**PPM1A – PPM-type phosphatase domain-containing protein, Gallus gallus**

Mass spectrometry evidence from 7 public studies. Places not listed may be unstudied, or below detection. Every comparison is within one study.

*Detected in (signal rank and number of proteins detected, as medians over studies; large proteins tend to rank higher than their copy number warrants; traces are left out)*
- midbrain | no. 2100 of 5800 (1 study)
- brain | no. 2400 of 6300 (1 study)
- liver | no. 2300 of 5300 (1 study)
- DT40 cells | no. 2300 of 5100 (2 studies, 1800 to 2700)
- chondrogenic micromass culture | no. 2500 of 5900 (1 study)

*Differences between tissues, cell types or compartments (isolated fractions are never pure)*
- migrasomes (collagen) vs cell body — Gallus gallus embryo cells — 1.5-fold lower (n=3)
- migrasomes (trypsin) vs cell body — Gallus gallus embryo cells — 1.4-fold lower (n=2)